Proteome of cultured embryonic mouse telencephalic neural progenitor cells at day in vitro 3 [1-213 of 2352]

Neural progenitor cells were isolated from the telencephalon of mouse embryos around embryonic day 12.5 and grown on laminin in serum-free medium with EGF and bFGF. The cells carry a floxed Ap2m1 gene with a tamoxifen-inducible Cre but received only the ethanol vehicle, so they keep normal AP-2 and serve as wild-type controls. Whole-cell lysates were analysed by label-free mass spectrometry after three days in culture.

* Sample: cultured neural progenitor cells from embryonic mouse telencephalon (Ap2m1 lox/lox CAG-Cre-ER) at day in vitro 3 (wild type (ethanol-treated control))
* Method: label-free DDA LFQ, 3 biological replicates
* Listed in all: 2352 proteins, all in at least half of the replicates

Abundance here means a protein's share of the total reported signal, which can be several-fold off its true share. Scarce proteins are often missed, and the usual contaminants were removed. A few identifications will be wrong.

{"symbol": "Actg1", "protein_name": "Actin, cytoplasmic 2", "abundance (ppm)": 29000}
{"symbol": "Tuba1a/Tuba3a", "protein_name": "Tubulin alpha-1A chain", "abundance (ppm)": 25000}
{"symbol": "Ckb", "protein_name": "Creatine kinase B-type", "abundance (ppm)": 19000}
{"symbol": "Tubb4b", "protein_name": "Tubulin beta-4B chain", "abundance (ppm)": 17000}
{"symbol": "Hsp90ab1", "protein_name": "Heat shock protein HSP 90-beta", "abundance (ppm)": 17000}
{"symbol": "Vim", "protein_name": "Vimentin", "abundance (ppm)": 15000}
{"symbol": "Eef1a1", "protein_name": "Elongation factor 1-alpha 1", "abundance (ppm)": 13000}
{"symbol": "Hnrnpa2b1", "protein_name": "Heterogeneous nuclear ribonucleoproteins A2/B1", "abundance (ppm)": 13000}
{"symbol": "Hspa8", "protein_name": "Heat shock cognate 71 kDa protein", "abundance (ppm)": 12000}
{"symbol": "Pkm", "protein_name": "Pyruvate kinase PKM", "abundance (ppm)": 9300}
{"symbol": "Eef2", "protein_name": "Elongation factor 2", "abundance (ppm)": 9000}
{"symbol": "Gapdh", "protein_name": "Glyceraldehyde-3-phosphate dehydrogenase", "abundance (ppm)": 8500}
{"symbol": "Hnrnpa3", "protein_name": "Heterogeneous nuclear ribonucleoprotein A3", "abundance (ppm)": 7300}
{"symbol": "Eno1", "protein_name": "Alpha-enolase", "abundance (ppm)": 7000}
{"symbol": "Hnrnpa1", "protein_name": "Heterogeneous nuclear ribonucleoprotein A1", "abundance (ppm)": 6900}
{"symbol": "Ywhaz", "protein_name": "14-3-3 protein zeta/delta", "abundance (ppm)": 6600}
{"symbol": "Tkt", "protein_name": "Transketolase", "abundance (ppm)": 6500}
{"symbol": "Lgals1", "protein_name": "Galectin-1", "abundance (ppm)": 6500}
{"symbol": "Myh9", "protein_name": "Myosin-9", "abundance (ppm)": 6100}
{"symbol": "Cltc", "protein_name": "Clathrin heavy chain 1", "abundance (ppm)": 5800}
{"symbol": "Hnrnpk", "protein_name": "Heterogeneous nuclear ribonucleoprotein K", "abundance (ppm)": 5700}
{"symbol": "Hmgb1", "protein_name": "High mobility group protein B1", "abundance (ppm)": 5700}
{"symbol": "Pgk1", "protein_name": "Phosphoglycerate kinase 1", "abundance (ppm)": 5700}
{"symbol": "Ppia", "protein_name": "Peptidyl-prolyl cis-trans isomerase A", "abundance (ppm)": 5600}
{"symbol": "Aldoa", "protein_name": "Fructose-bisphosphate aldolase A", "abundance (ppm)": 5600}
{"symbol": "Cfl1", "protein_name": "Cofilin-1", "abundance (ppm)": 5500}
{"symbol": "Ywhae", "protein_name": "14-3-3 protein epsilon", "abundance (ppm)": 5500}
{"symbol": "Flna", "protein_name": "Filamin-A", "abundance (ppm)": 5300}
{"symbol": "Dync1h1", "protein_name": "Cytoplasmic dynein 1 heavy chain 1", "abundance (ppm)": 5300}
{"symbol": "Vcp", "protein_name": "Transitional endoplasmic reticulum ATPase", "abundance (ppm)": 5200}
{"symbol": "H2bc4/H2bc18/H2bc9/…", "protein_name": "Histone H2B type 1-C/E/G", "abundance (ppm)": 5000}
{"symbol": "Uba1", "protein_name": "Ubiquitin-like modifier-activating enzyme 1", "abundance (ppm)": 4900}
{"symbol": "Dpysl2", "protein_name": "Dihydropyrimidinase-related protein 2", "abundance (ppm)": 4600}
{"symbol": "Fasn", "protein_name": "Fatty acid synthase", "abundance (ppm)": 4400}
{"symbol": "Eif4a1", "protein_name": "Eukaryotic initiation factor 4A-I", "abundance (ppm)": 4200}
{"symbol": "Hsp90aa1", "protein_name": "Heat shock protein HSP 90-alpha", "abundance (ppm)": 4100}
{"symbol": "Serpinh1", "protein_name": "Serpin H1", "abundance (ppm)": 4000}
{"symbol": "Ldha", "protein_name": "L-lactate dehydrogenase A chain", "abundance (ppm)": 3900}
{"symbol": "Rpl4", "protein_name": "Large ribosomal subunit protein uL4", "abundance (ppm)": 3800}
{"symbol": "Tubb2b", "protein_name": "Tubulin beta-2B chain", "abundance (ppm)": 3800}
{"symbol": "Rpl3", "protein_name": "Large ribosomal subunit protein uL3", "abundance (ppm)": 3700}
{"symbol": "Sfpq", "protein_name": "Splicing factor, proline- and glutamine-rich", "abundance (ppm)": 3600}
{"symbol": "Nme1", "protein_name": "Nucleoside diphosphate kinase A", "abundance (ppm)": 3400}
{"symbol": "Hnrnpm", "protein_name": "Heterogeneous nuclear ribonucleoprotein M", "abundance (ppm)": 3400}
{"symbol": "Rpl7", "protein_name": "Large ribosomal subunit protein uL30", "abundance (ppm)": 3300}
{"symbol": "Gpi", "protein_name": "Glucose-6-phosphate isomerase", "abundance (ppm)": 3300}
{"symbol": "Map1b", "protein_name": "Microtubule-associated protein 1B", "abundance (ppm)": 3300}
{"symbol": "Rpl15", "protein_name": "Large ribosomal subunit protein eL15", "abundance (ppm)": 3200}
{"symbol": "Uchl1", "protein_name": "Ubiquitin carboxyl-terminal hydrolase isozyme L1", "abundance (ppm)": 3200}
{"symbol": "Prdx1", "protein_name": "Peroxiredoxin-1", "abundance (ppm)": 3200}
{"symbol": "Myh10", "protein_name": "Myosin-10", "abundance (ppm)": 3100}
{"symbol": "Hnrnpu", "protein_name": "Heterogeneous nuclear ribonucleoprotein U", "abundance (ppm)": 3100}
{"symbol": "Dpysl3", "protein_name": "Dihydropyrimidinase-related protein 3", "abundance (ppm)": 3100}
{"symbol": "Cct8", "protein_name": "T-complex protein 1 subunit theta", "abundance (ppm)": 3100}
{"symbol": "Stmn1", "protein_name": "Stathmin", "abundance (ppm)": 3000}
{"symbol": "Ran/Rasl2-9", "protein_name": "GTP-binding nuclear protein Ran", "abundance (ppm)": 3000}
{"symbol": "Rpl11", "protein_name": "Large ribosomal subunit protein uL5", "abundance (ppm)": 2900}
{"symbol": "Npm1", "protein_name": "Nucleophosmin", "abundance (ppm)": 2900}
{"symbol": "Hist1h2ap/Hist1h2ao/Hist1h2an/…", "protein_name": "Histone H2A type 1-P", "abundance (ppm)": 2900}
{"symbol": "Cct3", "protein_name": "T-complex protein 1 subunit gamma", "abundance (ppm)": 2900}
{"symbol": "Cct2", "protein_name": "T-complex protein 1 subunit beta", "abundance (ppm)": 2800}
{"symbol": "Tcp1", "protein_name": "T-complex protein 1 subunit alpha", "abundance (ppm)": 2800}
{"symbol": "Ywhaq", "protein_name": "14-3-3 protein theta", "abundance (ppm)": 2700}
{"symbol": "Lmnb1", "protein_name": "Lamin-B1", "abundance (ppm)": 2600}
{"symbol": "Actc1", "protein_name": "Actin, alpha cardiac muscle 1", "abundance (ppm)": 2600}
{"symbol": "Tubb5", "protein_name": "Tubulin beta-5 chain", "abundance (ppm)": 2600}
{"symbol": "Fabp5", "protein_name": "Fatty acid-binding protein 5", "abundance (ppm)": 2600}
{"symbol": "Crmp1", "protein_name": "Dihydropyrimidinase-related protein 1", "abundance (ppm)": 2500}
{"symbol": "Pfn1", "protein_name": "Profilin-1", "abundance (ppm)": 2500}
{"symbol": "Ddx39b", "protein_name": "Spliceosome RNA helicase Ddx39b", "abundance (ppm)": 2500}
{"symbol": "Pgam1", "protein_name": "Phosphoglycerate mutase 1", "abundance (ppm)": 2500}
{"symbol": "Stip1", "protein_name": "Stress-induced-phosphoprotein 1", "abundance (ppm)": 2500}
{"symbol": "Ncl", "protein_name": "Nucleolin", "abundance (ppm)": 2500}
{"symbol": "Eef1g", "protein_name": "Elongation factor 1-gamma", "abundance (ppm)": 2500}
{"symbol": "Hnrnpd", "protein_name": "Heterogeneous nuclear ribonucleoprotein D0", "abundance (ppm)": 2400}
{"symbol": "Hnrnph1", "protein_name": "Heterogeneous nuclear ribonucleoprotein H", "abundance (ppm)": 2400}
{"symbol": "Rps3a", "protein_name": "Small ribosomal subunit protein eS1", "abundance (ppm)": 2400}
{"symbol": "Pdia3", "protein_name": "Protein disulfide-isomerase A3", "abundance (ppm)": 2400}
{"symbol": "Gdi2", "protein_name": "Rab GDP dissociation inhibitor beta", "abundance (ppm)": 2400}
{"symbol": "Hmgb2", "protein_name": "High mobility group protein B2", "abundance (ppm)": 2400}
{"symbol": "Rps3", "protein_name": "Small ribosomal subunit protein uS3", "abundance (ppm)": 2400}
{"symbol": "Prdx2", "protein_name": "Peroxiredoxin-2", "abundance (ppm)": 2300}
{"symbol": "Hmgcs1", "protein_name": "Hydroxymethylglutaryl-CoA synthase, cytoplasmic", "abundance (ppm)": 2300}
{"symbol": "Fscn1", "protein_name": "Fascin", "abundance (ppm)": 2300}
{"symbol": "Rpsa", "protein_name": "Small ribosomal subunit protein uS2", "abundance (ppm)": 2300}
{"symbol": "Tpt1", "protein_name": "Translationally-controlled tumor protein", "abundance (ppm)": 2300}
{"symbol": "Sod1", "protein_name": "Superoxide dismutase [Cu-Zn]", "abundance (ppm)": 2200}
{"symbol": "Fabp7", "protein_name": "Fatty acid-binding protein, brain", "abundance (ppm)": 2200}
{"symbol": "Matr3", "protein_name": "Matrin-3", "abundance (ppm)": 2100}
{"symbol": "Tubb3", "protein_name": "Tubulin beta-3 chain", "abundance (ppm)": 2100}
{"symbol": "Eif3a", "protein_name": "Eukaryotic translation initiation factor 3 subunit A", "abundance (ppm)": 2100}
{"symbol": "Pebp1", "protein_name": "Phosphatidylethanolamine-binding protein 1", "abundance (ppm)": 2100}
{"symbol": "Hnrnpa0", "protein_name": "Heterogeneous nuclear ribonucleoprotein A0", "abundance (ppm)": 2100}
{"symbol": "Set", "protein_name": "Protein SET", "abundance (ppm)": 2100}
{"symbol": "Hnrnpl", "protein_name": "Heterogeneous nuclear ribonucleoprotein L", "abundance (ppm)": 2100}
{"symbol": "Idh1", "protein_name": "Isocitrate dehydrogenase [NADP] cytoplasmic", "abundance (ppm)": 2100}
{"symbol": "Rack1", "protein_name": "Small ribosomal subunit protein RACK1", "abundance (ppm)": 2100}
{"symbol": "Nono", "protein_name": "Non-POU domain-containing octamer-binding protein", "abundance (ppm)": 2100}
{"symbol": "Hspa4", "protein_name": "Heat shock 70 kDa protein 4", "abundance (ppm)": 2100}
{"symbol": "Rpl7a", "protein_name": "Large ribosomal subunit protein eL8", "abundance (ppm)": 2000}
{"symbol": "Rps2", "protein_name": "Small ribosomal subunit protein uS5", "abundance (ppm)": 2000}
{"symbol": "Rpl6", "protein_name": "Large ribosomal subunit protein eL6", "abundance (ppm)": 2000}
{"symbol": "Txn", "protein_name": "Thioredoxin", "abundance (ppm)": 2000}
{"symbol": "Rps12", "protein_name": "Small ribosomal subunit protein eS12", "abundance (ppm)": 2000}
{"symbol": "Rps4x", "protein_name": "Small ribosomal subunit protein eS4", "abundance (ppm)": 2000}
{"symbol": "Ddx5", "protein_name": "Probable ATP-dependent RNA helicase DDX5", "abundance (ppm)": 2000}
{"symbol": "Cct6a", "protein_name": "T-complex protein 1 subunit zeta", "abundance (ppm)": 2000}
{"symbol": "Cct4", "protein_name": "T-complex protein 1 subunit delta", "abundance (ppm)": 1900}
{"symbol": "Tpi1", "protein_name": "Triosephosphate isomerase", "abundance (ppm)": 1900}
{"symbol": "Rps10", "protein_name": "Small ribosomal subunit protein eS10", "abundance (ppm)": 1900}
{"symbol": "Dhx9", "protein_name": "ATP-dependent RNA helicase A", "abundance (ppm)": 1900}
{"symbol": "Cct5", "protein_name": "T-complex protein 1 subunit epsilon", "abundance (ppm)": 1800}
{"symbol": "Rpl10a", "protein_name": "Large ribosomal subunit protein uL1", "abundance (ppm)": 1800}
{"symbol": "Acat2", "protein_name": "Acetyl-CoA acetyltransferase, cytosolic", "abundance (ppm)": 1800}
{"symbol": "Pabpc1", "protein_name": "Polyadenylate-binding protein 1", "abundance (ppm)": 1800}
{"symbol": "Actn4", "protein_name": "Alpha-actinin-4", "abundance (ppm)": 1800}
{"symbol": "Rpl5", "protein_name": "Large ribosomal subunit protein uL18", "abundance (ppm)": 1800}
{"symbol": "Dpysl5", "protein_name": "Dihydropyrimidinase-related protein 5", "abundance (ppm)": 1800}
{"symbol": "P4hb", "protein_name": "Protein disulfide-isomerase", "abundance (ppm)": 1800}
{"symbol": "Pcbp1", "protein_name": "Poly(rC)-binding protein 1", "abundance (ppm)": 1800}
{"symbol": "Nes", "protein_name": "Nestin", "abundance (ppm)": 1700}
{"symbol": "Sptan1", "protein_name": "Spectrin alpha chain, non-erythrocytic 1", "abundance (ppm)": 1700}
{"symbol": "Ppp2r1a", "protein_name": "Serine/threonine-protein phosphatase 2A 65 kDa regulatory subunit A alpha isoform", "abundance (ppm)": 1700}
{"symbol": "Hnrnpf", "protein_name": "Heterogeneous nuclear ribonucleoprotein F", "abundance (ppm)": 1700}
{"symbol": "Rps9", "protein_name": "Small ribosomal subunit protein uS4", "abundance (ppm)": 1700}
{"symbol": "Tpm1", "protein_name": "Tropomyosin alpha-1 chain", "abundance (ppm)": 1700}
{"symbol": "Map2", "protein_name": "Microtubule-associated protein 2", "abundance (ppm)": 1600}
{"symbol": "Kpnb1", "protein_name": "Importin subunit beta-1", "abundance (ppm)": 1600}
{"symbol": "Rps8", "protein_name": "Small ribosomal subunit protein eS8", "abundance (ppm)": 1600}
{"symbol": "Hnrnpab", "protein_name": "Heterogeneous nuclear ribonucleoprotein A/B", "abundance (ppm)": 1600}
{"symbol": "Anp32a", "protein_name": "Acidic leucine-rich nuclear phosphoprotein 32 family member A", "abundance (ppm)": 1600}
{"symbol": "Cand1", "protein_name": "Cullin-associated NEDD8-dissociated protein 1", "abundance (ppm)": 1600}
{"symbol": "Acly", "protein_name": "ATP-citrate synthase", "abundance (ppm)": 1600}
{"symbol": "Khdrbs1", "protein_name": "KH domain-containing, RNA-binding, signal transduction-associated protein 1", "abundance (ppm)": 1600}
{"symbol": "Ahcy", "protein_name": "Adenosylhomocysteinase", "abundance (ppm)": 1600}
{"symbol": "Rpl18a", "protein_name": "Large ribosomal subunit protein eL20", "abundance (ppm)": 1600}
{"symbol": "Hnrnpc", "protein_name": "Heterogeneous nuclear ribonucleoproteins C1/C2", "abundance (ppm)": 1600}
{"symbol": "Mdh1", "protein_name": "Malate dehydrogenase, cytoplasmic", "abundance (ppm)": 1600}
{"symbol": "Ptma", "protein_name": "Prothymosin alpha", "abundance (ppm)": 1600}
{"symbol": "Hspa5", "protein_name": "Endoplasmic reticulum chaperone BiP", "abundance (ppm)": 1500}
{"symbol": "Nid1", "protein_name": "Nidogen-1", "abundance (ppm)": 1500}
{"symbol": "Rbp1", "protein_name": "Retinol-binding protein 1", "abundance (ppm)": 1500}
{"symbol": "Ddx3x/D1Pas1", "protein_name": "ATP-dependent RNA helicase DDX3X", "abundance (ppm)": 1500}
{"symbol": "Afdn", "protein_name": "Afadin", "abundance (ppm)": 1500}
{"symbol": "Rpl8", "protein_name": "Large ribosomal subunit protein uL2", "abundance (ppm)": 1500}
{"symbol": "Flnb", "protein_name": "Filamin-B", "abundance (ppm)": 1500}
{"symbol": "Rpl14", "protein_name": "Large ribosomal subunit protein eL14", "abundance (ppm)": 1400}
{"symbol": "Rpl10/Rpl10l", "protein_name": "Large ribosomal subunit protein uL16", "abundance (ppm)": 1400}
{"symbol": "Eif5a", "protein_name": "Eukaryotic translation initiation factor 5A-1", "abundance (ppm)": 1400}
{"symbol": "Rplp2", "protein_name": "Large ribosomal subunit protein P2", "abundance (ppm)": 1400}
{"symbol": "Rpl19", "protein_name": "Large ribosomal subunit protein eL19", "abundance (ppm)": 1400}
{"symbol": "Tpm4", "protein_name": "Tropomyosin alpha-4 chain", "abundance (ppm)": 1400}
{"symbol": "Cct7", "protein_name": "T-complex protein 1 subunit eta", "abundance (ppm)": 1400}
{"symbol": "Nme2", "protein_name": "Nucleoside diphosphate kinase B", "abundance (ppm)": 1400}
{"symbol": "Khsrp", "protein_name": "Far upstream element-binding protein 2", "abundance (ppm)": 1400}
{"symbol": "Rbbp4", "protein_name": "Histone-binding protein RBBP4", "abundance (ppm)": 1400}
{"symbol": "Rps18", "protein_name": "Small ribosomal subunit protein uS13", "abundance (ppm)": 1400}
{"symbol": "Tln1", "protein_name": "Talin-1", "abundance (ppm)": 1400}
{"symbol": "H1-2", "protein_name": "Histone H1.2", "abundance (ppm)": 1300}
{"symbol": "Rplp0", "protein_name": "Large ribosomal subunit protein uL10", "abundance (ppm)": 1300}
{"symbol": "Copa", "protein_name": "Coatomer subunit alpha", "abundance (ppm)": 1300}
{"symbol": "Hsp90b1", "protein_name": "Endoplasmin", "abundance (ppm)": 1300}
{"symbol": "Sptbn1", "protein_name": "Spectrin beta chain, non-erythrocytic 1", "abundance (ppm)": 1300}
{"symbol": "Snd1", "protein_name": "Staphylococcal nuclease domain-containing protein 1", "abundance (ppm)": 1300}
{"symbol": "Atp5f1b", "protein_name": "ATP synthase F(1) complex catalytic subunit beta, mitochondrial", "abundance (ppm)": 1300}
{"symbol": "Arf3", "protein_name": "ADP-ribosylation factor 3", "abundance (ppm)": 1300}
{"symbol": "Rpl28", "protein_name": "Large ribosomal subunit protein eL28", "abundance (ppm)": 1300}
{"symbol": "Serbp1", "protein_name": "SERPINE1 mRNA-binding protein 1", "abundance (ppm)": 1300}
{"symbol": "Ywhab", "protein_name": "14-3-3 protein beta/alpha", "abundance (ppm)": 1300}
{"symbol": "Rpl27", "protein_name": "Large ribosomal subunit protein eL27", "abundance (ppm)": 1300}
{"symbol": "Prmt1", "protein_name": "Protein arginine N-methyltransferase 1", "abundance (ppm)": 1300}
{"symbol": "Rpl17", "protein_name": "Large ribosomal subunit protein uL22", "abundance (ppm)": 1300}
{"symbol": "Psat1", "protein_name": "Phosphoserine aminotransferase", "abundance (ppm)": 1300}
{"symbol": "Ipo5", "protein_name": "Importin-5", "abundance (ppm)": 1300}
{"symbol": "Taldo1", "protein_name": "Transaldolase", "abundance (ppm)": 1200}
{"symbol": "Nasp", "protein_name": "Nuclear autoantigenic sperm protein", "abundance (ppm)": 1200}
{"symbol": "Rps6", "protein_name": "Small ribosomal subunit protein eS6", "abundance (ppm)": 1200}
{"symbol": "Ptges3", "protein_name": "Prostaglandin E synthase 3", "abundance (ppm)": 1200}
{"symbol": "Col1a1", "protein_name": "Collagen alpha-1(I) chain", "abundance (ppm)": 1200}
{"symbol": "Trim28", "protein_name": "Transcription intermediary factor 1-beta", "abundance (ppm)": 1200}
{"symbol": "Rpl30", "protein_name": "Large ribosomal subunit protein eL30", "abundance (ppm)": 1200}
{"symbol": "Calr", "protein_name": "Calreticulin", "abundance (ppm)": 1200}
{"symbol": "Ube2n", "protein_name": "Ubiquitin-conjugating enzyme E2 N", "abundance (ppm)": 1200}
{"symbol": "Dbn1", "protein_name": "Drebrin", "abundance (ppm)": 1200}
{"symbol": "Rpl13", "protein_name": "Large ribosomal subunit protein eL13", "abundance (ppm)": 1200}
{"symbol": "Dbi", "protein_name": "Acyl-CoA-binding protein", "abundance (ppm)": 1200}
{"symbol": "Mif", "protein_name": "Macrophage migration inhibitory factor", "abundance (ppm)": 1200}
{"symbol": "Hint1", "protein_name": "Adenosine 5'-monophosphoramidase HINT1", "abundance (ppm)": 1200}
{"symbol": "Fdps", "protein_name": "Farnesyl pyrophosphate synthase", "abundance (ppm)": 1200}
{"symbol": "Eprs1", "protein_name": "Bifunctional glutamate/proline--tRNA ligase", "abundance (ppm)": 1200}
{"symbol": "Eef1b", "protein_name": "Elongation factor 1-beta", "abundance (ppm)": 1100}
{"symbol": "H4c1", "protein_name": "Histone H4", "abundance (ppm)": 1100}
{"symbol": "Psmd2", "protein_name": "26S proteasome non-ATPase regulatory subunit 2", "abundance (ppm)": 1100}
{"symbol": "Mapt", "protein_name": "Microtubule-associated protein tau", "abundance (ppm)": 1100}
{"symbol": "Septin2", "protein_name": "Septin-2", "abundance (ppm)": 1100}
{"symbol": "Rps26", "protein_name": "Small ribosomal subunit protein eS26", "abundance (ppm)": 1100}
{"symbol": "Ywhah", "protein_name": "14-3-3 protein eta", "abundance (ppm)": 1100}
{"symbol": "Pygb", "protein_name": "Glycogen phosphorylase, brain form", "abundance (ppm)": 1100}
{"symbol": "Psma1", "protein_name": "Proteasome subunit alpha type-1", "abundance (ppm)": 1000}
{"symbol": "Psap", "protein_name": "Prosaposin", "abundance (ppm)": 1000}
{"symbol": "Prpf19", "protein_name": "Pre-mRNA-processing factor 19", "abundance (ppm)": 1000}
{"symbol": "Rpl26", "protein_name": "Large ribosomal subunit protein uL24", "abundance (ppm)": 1000}
{"symbol": "Naca", "protein_name": "Nascent polypeptide-associated complex subunit alpha", "abundance (ppm)": 1000}
{"symbol": "Fkbp4", "protein_name": "Peptidyl-prolyl cis-trans isomerase FKBP4", "abundance (ppm)": 1000}
{"symbol": "Gstp1/Gstp2", "protein_name": "Glutathione S-transferase P 1", "abundance (ppm)": 1000}
{"symbol": "Msn", "protein_name": "Moesin", "abundance (ppm)": 1000}
{"symbol": "Fus", "protein_name": "RNA-binding protein FUS", "abundance (ppm)": 1000}
{"symbol": "Eef1d", "protein_name": "Elongation factor 1-delta", "abundance (ppm)": 990}
{"symbol": "Elavl1", "protein_name": "ELAV-like protein 1", "abundance (ppm)": 990}
{"symbol": "Rpl23a", "protein_name": "Large ribosomal subunit protein uL23", "abundance (ppm)": 980}
{"symbol": "Ranbp1", "protein_name": "Ran-specific GTPase-activating protein", "abundance (ppm)": 980}
{"symbol": "Cse1l", "protein_name": "Exportin-2", "abundance (ppm)": 980}
{"symbol": "Myef2", "protein_name": "Myelin expression factor 2", "abundance (ppm)": 970}

Cytoskeletal proteins (actin, tubulins, vimentin), chaperones and glycolytic enzymes dominate the top of the list. Creatine kinase B, Dpysl2, Map1b and Uchl1 also rank high, which fits cells of neural origin. Clathrin heavy chain is among the more abundant proteins, as expected for cells with active endocytosis.